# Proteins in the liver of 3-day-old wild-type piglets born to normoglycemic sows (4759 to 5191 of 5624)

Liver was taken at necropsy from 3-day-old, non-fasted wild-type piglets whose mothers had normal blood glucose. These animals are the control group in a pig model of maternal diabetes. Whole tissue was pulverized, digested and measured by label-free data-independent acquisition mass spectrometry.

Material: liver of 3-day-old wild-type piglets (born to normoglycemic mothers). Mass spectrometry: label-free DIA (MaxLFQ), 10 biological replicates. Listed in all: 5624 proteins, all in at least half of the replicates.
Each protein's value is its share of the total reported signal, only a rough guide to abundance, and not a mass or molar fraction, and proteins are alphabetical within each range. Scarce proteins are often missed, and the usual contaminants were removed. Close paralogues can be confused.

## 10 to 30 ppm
- GNL3L – G protein nucleolar 3 like
- RPTOR – Regulatory associated protein of MTOR complex 1

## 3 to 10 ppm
- AAR2 – AAR2 splicing factor homolog
- ABCD4 – ATP binding cassette subfamily D member 4
- ABHD3 – Abhydrolase domain containing 3, phospholipase
- ACOX3 – Acyl-coenzyme A oxidase
- ACVR1 – Serine/threonine-protein kinase receptor
- ADAT1 – Adenosine deaminase tRNA specific 1
- AFTPH – Aftiphilin
- AGAP3 – ArfGAP with GTPase domain, ankyrin repeat and PH domain 3
- AIDA – Axin interactor, dorsalization associated
- ALDH1A3 – Aldehyde dehydrogenase 1 family member A3
- ANAPC7 – Anaphase promoting complex subunit 7
- ANGPTL6 – Angiopoietin like 6
- ANKRD13A – Ankyrin repeat domain 13A
- ANKRD17 – Ankyrin repeat domain 17
- AP1G2 – AP-1 complex subunit gamma
- AP4B1 – AP complex subunit beta
- AP4M1 – AP-4 complex subunit mu-1
- APAF1 – Apoptotic peptidase activating factor 1
- ARHGAP12 – Rho GTPase activating protein 12
- ARHGEF16 – Rho guanine nucleotide exchange factor 16
- ARID1B – AT-rich interaction domain 1B
- ARIH2 – RBR-type E3 ubiquitin transferase
- ASAP1 – Arf-GAP with SH3 domain, ANK repeat and PH domain-containing protein 1 isoform 1
- ASCC2 – Activating signal cointegrator 1 complex subunit 2
- ATG9A – Autophagy-related protein 9
- ATP2C1 – Calcium-transporting ATPase
- ATP9A – Phospholipid-transporting ATPase
- ATP9B – Phospholipid-transporting ATPase
- ATRN – Attractin
- AVL9 – AVL9 cell migration associated
- AZGP1 – Alpha-2-glycoprotein 1, zinc-binding
- BCL2L15 – BCL2 like 15
- BLOC1S1 – Biogenesis of lysosome-related organelles complex 1 subunit 1
- BLOC1S4 – Biogenesis of lysosomal organelles complex 1 subunit 4
- BMS1 – BMS1 ribosome biogenesis factor
- BORCS6 – BLOC-1-related complex subunit 6
- BRAF – B-Raf proto-oncogene, serine/threonine kinase
- BRD2 – Bromodomain containing 2
- BRIX1 – Brix domain-containing protein 2
- BSCL2 – Seipin
- C1QA – Complement C1q subcomponent subunit A
- C2CD2L – C2CD2 like
- C2H5orf24 – Chromosome 2 C5orf24 homolog
- C3H2orf49 – Ashwin
- C4H1orf52 – Chromosome 4 C1orf52 homolog
- C8H4orf19 – Chromosome 8 C4orf19 homolog
- CASC3 – Protein CASC3
- CBLL1 – RING-type E3 ubiquitin transferase
- CCDC186 – Coiled-coil domain containing 186
- CCDC85C – Coiled-coil domain containing 85C
- CCNY – Cyclin Y
- CD74 – CD74 molecule
- CDK12 – Cyclin dependent kinase 12
- CDK5RAP2 – Cnn_1N domain-containing protein
- CELF2 – CUGBP Elav-like family member 2
- CELSR2 – Cadherin EGF LAG seven-pass G-type receptor 2
- CEMIP2 – Hyaluronoglucosaminidase
- CEP170B – Centrosomal protein 170B
- CFAP298-TCP10L – Uncharacterized protein
- CHTF18 – Chromosome transmission fidelity factor 18
- CIC – Capicua transcriptional repressor
- CLCN5 – H(+)/Cl(-) exchange transporter 5
- CNOT11 – CCR4-NOT transcription complex subunit 11
- CNOT4 – CCR4-NOT transcription complex subunit 4
- CNRIP1 – CB1 cannabinoid receptor-interacting protein 1
- COA1 – Cytochrome c oxidase assembly factor 1 homolog
- COL5A2 – Collagen type V alpha 2 chain
- COMMD1 – COMM domain-containing protein 1
- COMMD10 – COMM domain containing 10
- CPNE2 – Copine-2
- CROCC – Ciliary rootlet coiled-coil, rootletin
- CRYBG2 – Crystallin beta-gamma domain containing 2
- CSPG4 – Chondroitin sulfate proteoglycan 4
- CTBP2 – C-terminal binding protein 2
- CTCF – CCCTC-binding factor
- CTDNEP1 – CTD nuclear envelope phosphatase 1
- CTTNBP2NL – CTTNBP2 N-terminal like
- CUX1 – Protein CASP
- CWC22 – CWC22 spliceosome associated protein homolog
- DBR1 – Debranching RNA lariats 1
- DDHD2 – DDHD domain containing 2
- DDX20 – RNA helicase
- DDX41 – RNA helicase
- DDX50 – RNA helicase
- DDX54 – ATP-dependent RNA helicase DDX54
- DENND2D – DENN domain containing 2D
- DESI1 – Desumoylating isopeptidase 1
- DHPS – Deoxyhypusine synthase
- DHX37 – DEAH-box helicase 37
- DHX57 – DExH-box helicase 57
- DIMT1 – rRNA adenine N(6)-methyltransferase
- DMXL1 – Dmx like 1
- DOCK2 – Dedicator of cytokinesis 2
- DOCK6 – Dedicator of cytokinesis 6
- DPH1 – 2-(3-amino-3-carboxypropyl)histidine synthase subunit 1
- DTNB – Dystrobrevin
- DTX3L – E3 ubiquitin-protein ligase
- EDEM3 – alpha-1,2-Mannosidase
- EHMT1 – Uncharacterized protein
- ELP6 – Elongator complex protein 6
- ENDOD1 – Endonuclease domain containing 1
- ENGASE – Mannosyl-glycoprotein endo-beta-N-acetylglucosaminidase
- ENTPD1 – Ectonucleoside triphosphate diphosphohydrolase 1
- ERBB3 – Receptor protein-tyrosine kinase
- ERCC2 – General transcription and DNA repair factor IIH helicase subunit XPD
- ETFBKMT – Uncharacterized protein
- EVI5 – Ecotropic viral integration site 5
- EXD2 – Exonuclease 3'-5' domain containing 2
- EXOC3L2 – Exocyst complex component 3 like 2
- EXOC6B – Exocyst complex component
- EXOSC7 – Exosome complex component RRP42
- F7 – Coagulation factor VII
- F8A1 – Factor VIII intron 22 protein
- FABP4 – Fatty acid-binding protein, adipocyte
- FAM111A – Family with sequence similarity 111 member A
- FAM171A1 – Family with sequence similarity 171 member A1
- FAM177A1 – Family with sequence similarity 177 member A1
- FASTKD2 – FAST kinase domain-containing protein 2, mitochondrial
- FBXO21 – F-box protein 21
- FBXO39 – F-box protein 39
- FGR – Tyrosine-protein kinase
- FKBP7 – Peptidylprolyl isomerase
- FKRP – Ribitol-5-phosphate transferase
- FLT4 – Vascular endothelial growth factor receptor 3
- FTSJ1 – Putative tRNA (cytidine(32)/guanosine(34)-2'-O)-methyltransferase
- FUNDC1 – FUN14 domain containing 1
- FZD5 – Frizzled class receptor 5
- GABARAPL1 – Uncharacterized protein
- GABPA – Uncharacterized protein
- GATB – Glutamyl-tRNA(Gln) amidotransferase subunit B, mitochondrial
- GCC1 – GRIP and coiled-coil domain containing 1
- GEMIN6 – Gem nuclear organelle associated protein 6
- GIT1 – GIT ArfGAP 1
- GKAP1 – G kinase anchoring protein 1
- GLB1L – Galactosidase beta 1 like
- GLMN – Glomulin, FKBP associated protein
- GNL2 – Nucleolar GTP-binding protein 2
- GNPAT – Dihydroxyacetone phosphate acyltransferase
- GPAM – Glycerol-3-phosphate acyltransferase 1, mitochondrial
- GPATCH11 – Coiled-coil domain-containing protein 75
- GPLD1 – Glycosylphosphatidylinositol specific phospholipase D1
- GPR108 – G protein-coupled receptor 108
- GPT – Alanine aminotransferase 1
- GRAMD2B – GRAM domain containing 2B
- GTF3C4 – General transcription factor 3C polypeptide 4
- GTPBP3 – GTP binding protein 3, mitochondrial
- GUCY1A1 – Guanylate cyclase
- HABP4 – Hyaluronan binding protein 4
- HAPLN1 – Hyaluronan and proteoglycan link protein 1
- HBM – Hemoglobin subunit mu
- HDAC3 – Histone deacetylase 3
- HEATR6 – HEAT repeat-containing protein 6
- HEXIM2 – HEXIM P-TEFb complex subunit 2
- HLTF – Helicase like transcription factor
- HNF1A – HNF1 homeobox A
- HNRNPLL – Heterogeneous nuclear ribonucleoprotein L like
- HSPA12A – Heat shock protein family A (Hsp70) member 12A
- IFI44 – Interferon induced protein 44
- IFIT3 – Uncharacterized protein
- IKBKB – I-kappa-B kinase
- INPP1 – Inositol polyphosphate 1-phosphatase isoform X1
- INPP5B – Phosphoinositide 5-phosphatase
- INPPL1 – Phosphatidylinositol 3,4,5-trisphosphate 5-phosphatase 2
- INTS10 – Integrator complex subunit 10
- INTS2 – Integrator complex subunit 2
- INTS4 – Integrator complex subunit 4
- INTS6 – Integrator complex subunit 6
- INTS7 – Integrator complex subunit 7
- IREB2 – Iron-responsive element-binding protein 2
- ITGA7 – Integrin subunit alpha 7
- ITGAM
- ITM2B – Integral membrane protein 2B
- ITPK1 – Inositol-tetrakisphosphate 1-kinase
- IVNS1ABP – BTB domain-containing protein
- JMJD8 – Jumonji domain containing 8
- KDM2A – Lysine demethylase 2A
- KIF13A – Kinesin family member 13A
- KIF4A – Kinesin motor domain-containing protein
- KIFBP – KIF-binding protein
- KNOP1 – Lysine rich nucleolar protein 1
- LAMA2 – Uncharacterized protein
- LDLRAP1 – Low density lipoprotein receptor adaptor protein 1
- LIAS – Lipoyl synthase, mitochondrial
- LIN7A – Protein lin-7 homolog
- LMTK2 – Protein kinase domain-containing protein
- LOC100515857 – C-C motif chemokine
- LOC100516957 – Adhesion G protein-coupled receptor E2
- LOC100517145 – Complement C3
- LOC100625207 – Ubiquitinyl hydrolase 1
- LOC102161784 – GB1/RHD3-type G domain-containing protein
- LOC102167522 – Uncharacterized protein
- LOC110258312 – C1q domain-containing protein
- LOC110261034 – Ig-like domain-containing protein
- LRCH4 – Leucine rich repeats and calponin homology domain containing 4
- LRRC25 – Leucine rich repeat containing 25
- LRSAM1 – Leucine rich repeat and sterile alpha motif containing 1
- LYRM7 – LYR motif containing 7
- MAEA – E3 ubiquitin-protein transferase MAEA
- MAN1A2 – alpha-1,2-Mannosidase
- MANEA – Mannosidase endo-alpha
- MAP4K5 – Mitogen-activated protein kinase kinase kinase kinase 5
- MAPK7 – Mitogen-activated protein kinase
- MAPK8 – Stress-activated protein kinase JNK
- MARCHF5 – Membrane associated ring-CH-type finger 5
- MARK2 – Non-specific serine/threonine protein kinase
- MCAM – Uncharacterized protein
- MCM3AP – Minichromosome maintenance complex component 3 associated protein
- MCRIP1 – MAPK regulated corepressor interacting protein 1
- MED1 – Mediator of RNA polymerase II transcription subunit 1
- MED20 – Mediator of RNA polymerase II transcription subunit 20
- MED24 – Mediator complex subunit 24
- MED8 – Mediator of RNA polymerase II transcription subunit 8
- METAP1D – Methionine aminopeptidase
- METTL7B – Methyltransferase like 7B
- MFAP4 – Microfibril associated protein 4
- MGAT4A – Cytochrome c oxidase assembly factor 5
- MGLL – Monoglyceride lipase
- MGRN1 – E3 ubiquitin-protein ligase MGRN1 isoform X3
- MIGA2 – Mitoguardin 2
- MLXIPL – MLX interacting protein like
- MORC4 – MORC family CW-type zinc finger 4
- MPHOSPH10 – U3 small nucleolar ribonucleoprotein protein MPP10
- MPZL1 – Myelin protein zero like 1
- MRPL33 – 39S ribosomal protein L33, mitochondrial
- MRPL35 – 39S ribosomal protein L35, mitochondrial
- MRPL51 – 39S ribosomal protein L51, mitochondrial
- MRPS12 – Mitochondrial ribosomal protein S12
- MSI1 – Musashi RNA binding protein 1
- MTHFSD – Methenyltetrahydrofolate synthase domain-containing protein
- MTMR10 – Myotubularin-related protein 10
- MTMR9 – Myotubularin related protein 9
- MTPAP – Mitochondrial poly(A) polymerase
- MTRF1L – Mitochondrial translational release factor 1 like
- MUL1 – RING-type E3 ubiquitin transferase
- MX1 – Interferon-induced GTP-binding protein Mx1
- MYO9B – Myosin IXB
- N4BP2 – NEDD4 binding protein 2
- NAGPA – EGF-like domain-containing protein
- NCAPD2 – Condensin complex subunit 1
- NCOA2 – Nuclear receptor coactivator
- NCOR1 – Nuclear receptor corepressor 1
- NCOR2 – Nuclear receptor corepressor 2
- NDST1 – [Heparan sulfate]-glucosamine N-sulfotransferase
- NDUFAF5 – NADH:ubiquinone oxidoreductase complex assembly factor 5
- NDUFAF8 – NADH:ubiquinone oxidoreductase complex assembly factor 8
- NECTIN3 – Nectin cell adhesion molecule 3
- NEK3 – NIMA related kinase 3
- NELFCD – Negative elongation factor D
- NF2 – Neurofibromin 2
- NFIA – Nuclear factor 1
- NFKB2 – Nuclear factor NF-kappa-B p100 subunit isoform X1
- NFX1 – Nuclear transcription factor, X-box binding 1
- NFXL1 – Nuclear transcription factor, X-box binding like 1
- NFYB – CAAT box DNA-binding protein subunit B
- NHSL1 – NHS like 1
- NIBAN1 – Niban apoptosis regulator 1
- NINJ1 – Ninjurin 1
- NME6 – Nucleoside diphosphate kinase
- NOL10 – Nucleolar protein 10
- NOL11 – Uncharacterized protein
- NOP53 – Ribosome biogenesis protein NOP53
- NOTCH2 – Uncharacterized protein
- NR2C2AP – Nuclear receptor 2C2 associated protein
- NRF1 – Nuclear respiratory factor 1
- OSBPL7 – Oxysterol-binding protein
- OSBPL8 – Oxysterol-binding protein
- OSMR – Oncostatin M receptor
- OTUD6B – Ubiquitinyl hydrolase 1
- PARD6B – Par-6 family cell polarity regulator beta
- PARP14 – Poly [ADP-ribose] polymerase
- PARP2 – Poly(ADP-ribose) polymerase 2
- PARP3 – Poly [ADP-ribose] polymerase
- PAXBP1 – PAX3 and PAX7 binding protein 1
- PCM1 – Pericentriolar material 1
- PGAP1 – GPI inositol-deacylase
- PHF6 – PHD finger protein 6
- PIK3C2A – Phosphatidylinositol-4-phosphate 3-kinase
- PIP4K2C – Phosphatidylinositol 5-phosphate 4-kinase type-2 gamma isoform a
- PIP4P1 – Phosphatidylinositol-4,5-bisphosphate 4-phosphatase
- PIR – Pirin
- PLCB1 – 1-phosphatidylinositol 4,5-bisphosphate phosphodiesterase
- PLEKHA1 – Pleckstrin homology domain containing A1
- PLXNB1 – Plexin B1
- PLXND1 – Plexin D1
- PNISR – PNN interacting serine and arginine rich protein
- PNO1 – RNA-binding protein PNO1
- PNP – Purine nucleoside phosphorylase
- POGLUT2 – Protein O-glucosyltransferase 2
- POLR1B – DNA-directed RNA polymerase subunit beta
- POLR2M – DNA-directed RNA polymerase II subunit GRINL1A
- PPHLN1 – Periphilin 1
- PPIL2 – Peptidylprolyl isomerase like 2
- PPP1R12C – Protein phosphatase 1 regulatory subunit
- PPP1R9B – Protein phosphatase 1 regulatory subunit 9B
- PRKAA2 – 5'-AMP-activated protein kinase catalytic subunit alpha-2
- PRKAB2 – 5'-AMP-activated protein kinase subunit beta-2
- PRKCI – Protein kinase C
- PRKDC – DNA-dependent protein kinase catalytic subunit
- PRMT7 – Protein arginine N-methyltransferase
- PRMT9 – Protein arginine methyltransferase 9
- PRRC2B – Proline rich coiled-coil 2B
- PTPN3 – Tyrosine-protein phosphatase non-receptor type
- PTPRJ – Protein-tyrosine-phosphatase
- PTPRM – Protein-tyrosine-phosphatase
- PVR – PVR cell adhesion molecule
- PXK – PX domain containing serine/threonine kinase like
- PYCR2 – Pyrroline-5-carboxylate reductase
- RAB28 – RAB28, member RAS oncogene family
- RAB2B – RAB2B, member RAS oncogene family
- RALBP1 – RalA binding protein 1
- RANBP9 – RAN binding protein 9
- RARS2 – Arginyl-tRNA synthetase
- RBM19 – RNA binding motif protein 19
- RBM27 – RNA-binding protein 27 isoform X7
- RBPJ – Recombination signal binding protein for immunoglobulin kappa J region
- RCOR1 – REST corepressor 1
- RGL2 – Ral guanine nucleotide dissociation stimulator like 2
- RIOX2 – Bifunctional lysine-specific demethylase and histidyl-hydroxylase
- RNASEL – 2-5A-dependent ribonuclease
- RNF115 – E3 ubiquitin-protein ligase RNF115
- RPP38 – Ribonuclease P/MRP subunit p38
- RPP40 – Ribonuclease P/MRP subunit p40
- RRP15 – RRP15-like protein
- RRP36 – rRNA biogenesis protein RRP36
- RRP7A – Uncharacterized protein
- RRP8 – Ribosomal RNA-processing protein 8
- RUSC1 – RUN and SH3 domain containing 1
- SCARA5 – Scavenger receptor class A member 5
- SCOC – Short coiled-coil protein
- SENP8 – SUMO peptidase family member, NEDD8 specific
- SERINC1 – Serine incorporator 1
- SERPINA11 – Serpin family A member 11
- SIRPA – Uncharacterized protein
- SKAP2 – Src kinase associated phosphoprotein 2
- SLAIN2 – SLAIN motif family member 2
- SLC15A2 – Solute carrier family 15 member 2
- SLC25A16 – Graves disease carrier protein isoform a
- SLC25A17 – Solute carrier family 25 member 17
- SLC25A45 – Solute carrier family 25 member 45
- SLC30A6 – Solute carrier family 30 member 6
- SLC38A10 – Solute carrier family 38 member 10
- SLC38A4 – Solute carrier family 38 member 4
- SLC39A11 – Solute carrier family 39 member 11
- SLC44A2 – Choline transporter-like protein 2
- SMAD1 – Mothers against decapentaplegic homolog
- SMCHD1 – Structural maintenance of chromosomes flexible hinge domain containing 1
- SNX30 – Sorting nexin-30
- SNX8 – Sorting nexin 8
- SOX5 – SRY-box transcription factor 5
- SPC25 – Kinetochore protein SPC25
- SPG21 – SPG21 abhydrolase domain containing, maspardin
- SRBD1 – S1 RNA binding domain 1
- SRFBP1 – SRF-dependent transcription regulation-associated protein
- ST3GAL6 – ST3 beta-galactoside alpha-2,3-sialyltransferase 6
- STARD4 – StAR related lipid transfer domain containing 4
- STK11 – Non-specific serine/threonine protein kinase
- STX11 – Syntaxin 11
- SYK – Tyrosine-protein kinase SYK
- SYNE3 – Spectrin repeat containing nuclear envelope family member 3
- SYNPO – Synaptopodin
- SYTL4 – Synaptotagmin like 4
- SZT2 – SZT2 subunit of KICSTOR complex
- TACC1 – TACC_C domain-containing protein
- TACC3 – Transforming acidic coiled-coil containing protein 3
- TAF7 – TATA-box binding protein associated factor 7
- TANC1 – Tetratricopeptide repeat, ankyrin repeat and coiled-coil containing 1
- TANGO6 – Uncharacterized protein
- TAP2 – Uncharacterized protein
- TASOR – Protein TASOR isoform X3
- TBC1D20 – TBC1 domain family member 20
- TBC1D24 – TBC1 domain family member 24
- TBK1 – TANK binding kinase 1
- TBXAS1 – Thromboxane-A synthase
- TFIP11 – Tuftelin-interacting protein 11
- TJAP1 – Tight junction associated protein 1
- TJP3 – Tight junction protein 3
- TLCD4 – TLC domain containing 4
- TMA16 – Translation machinery-associated protein 16
- TMED8 – Protein TMED8 isoform b
- TMEM209 – Transmembrane protein 209
- TMEM259 – Transmembrane protein 259
- TMEM68 – Transmembrane protein 68
- TMUB2 – Transmembrane and ubiquitin like domain containing 2
- TNFAIP2 – TNF alpha induced protein 2
- TNFAIP3 – Ubiquitinyl hydrolase 1
- TNRC6B – Trinucleotide repeat containing adaptor 6B
- TP53BP1 – Tumor protein p53 binding protein 1
- TP53RK – Non-specific serine/threonine protein kinase
- TRAPPC10 – Uncharacterized protein
- TRIP4 – Thyroid hormone receptor interactor 4
- TRIP6 – Uncharacterized protein
- TRMT6 – tRNA (adenine(58)-N(1))-methyltransferase non-catalytic subunit TRM6
- TSC2 – TSC complex subunit 2
- TSEN34 – tRNA-splicing endonuclease subunit Sen34
- TSPAN15 – Tetraspanin
- TSTD3 – Sulfurtransferase
- TTC4 – Tetratricopeptide repeat domain 4
- UBR3 – E3 ubiquitin-protein ligase
- UPF3B – UPF3B regulator of nonsense mediated mRNA decay
- URB1 – URB1 ribosome biogenesis homolog
- URI1 – URI1 prefoldin like chaperone
- USP25 – Ubiquitin specific peptidase 25
- VANGL1 – Vang-like protein
- VIRMA – Vir like m6A methyltransferase associated
- VRK2 – Serine/threonine-protein kinase VRK2
- VSIG4 – V-set and immunoglobulin domain containing 4
- VWCE – von Willebrand factor C and EGF domains
- WDFY2 – WD repeat and FYVE domain containing 2
- WDR24 – GATOR complex protein WDR24
- WDR41 – WD repeat domain 41
- WDR44 – WD repeat-containing protein 44
- WDR70 – WD repeat domain 70
- WDR74 – WD repeat domain 74
- WDR89 – WD repeat-containing protein 89
- WIZ – Uncharacterized protein
- WRAP53 – Uncharacterized protein
- XAB2 – XPA binding protein 2
- XPC – XPC complex subunit, DNA damage recognition and repair factor
- XRN1 – 5'-3' exoribonuclease 1
- YTHDC2 – RNA helicase
- ZBP1 – Z-DNA binding protein 1
- ZC3H4 – Zinc finger CCCH-type containing 4
- ZFP91 – Uncharacterized protein
- ZFYVE1 – Zinc finger FYVE domain-containing protein 1 isoform 1
- ZMYND8 – Uncharacterized protein
- ZNF148 – Zinc finger protein 148
- ZNF277 – Zinc finger protein 277
- ZNF592 – Zinc finger protein 592 isoform X1
- ZNF830 – Coiled-coil domain-containing protein 16
- ZNFX1 – Zinc finger NFX1-type containing 1
- ZZEF1 – Zinc finger ZZ-type and EF-hand domain containing 1